== yaiW Uncharacterized protein YaiW, Escherichia coli ==

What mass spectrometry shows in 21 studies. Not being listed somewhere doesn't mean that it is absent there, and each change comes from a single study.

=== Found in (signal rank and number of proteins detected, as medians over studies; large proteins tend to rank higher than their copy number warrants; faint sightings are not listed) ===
cultured cells; no. 1300 of 2200 (15 studies, middle half 1200 to 1400)
biofilm; no. 1600 of 2400 (1 study)

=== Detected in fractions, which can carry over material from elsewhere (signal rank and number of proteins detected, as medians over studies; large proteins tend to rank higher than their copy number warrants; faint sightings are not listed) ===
cultured cells, membrane vesicles, gradient fraction 10; no. 100 of 1100 (1 study)
cultured cells, membrane vesicles; no. 120 of 1500 (1 study)
cultured cells, membrane vesicles, gradient fraction 8; no. 160 of 2000 (1 study)
cultured cells, membrane vesicles, gradient fraction 11; no. 200 of 1900 (1 study)
cultured cells, extracellular vesicles; no. 140 of 580 (1 study)
cultured cells, membrane vesicles, gradient fraction 7; no. 260 of 2000 (1 study)
cultured cells, membrane vesicles, gradient fraction 6; no. 350 of 2000 (1 study)
cultured cells, membranes; no. 360 of 2000 (1 study)
cultured cells, membrane vesicles, gradient fraction 5; no. 520 of 2000 (1 study)

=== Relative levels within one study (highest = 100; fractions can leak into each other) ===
fractions of cultured cells: membrane vesicles 100, membrane vesicles, gradient fraction 10 95, membrane vesicles, gradient fraction 8 87, membrane vesicles, gradient fraction 11 68, down to membrane vesicles, gradient fraction 2 11
fractions of cultured cells: Tris/SDS-soluble fraction 100

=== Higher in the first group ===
90 min outgrowth vs stationary phase (0 min) [Escherichia coli K-12 cells growing in LB]: 4.6-fold (n=2)
nitroxoline-resistant mutant M1 vs wild type [Escherichia coli ATCC 25922 grown to early stationary phase in Mueller-Hinton broth]: 1.7-fold (n=4)

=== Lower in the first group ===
CP4-57 prophage deletion vs wild type, mid-log in LB [Escherichia coli BW25113 cultures]: 2.1-fold (n=3)
aerobic vs anaerobic growth, wild type [Escherichia coli K-12 MG1655 cells grown in MOPS glucose minimal medium]: 1.8-fold (n=3)

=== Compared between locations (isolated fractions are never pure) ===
Tris/SDS-soluble fraction vs Tris-soluble fraction [Escherichia coli K-12 MG1655 cells grown in LB to early stationary phase]: quantified only in SDS-soluble (n=3)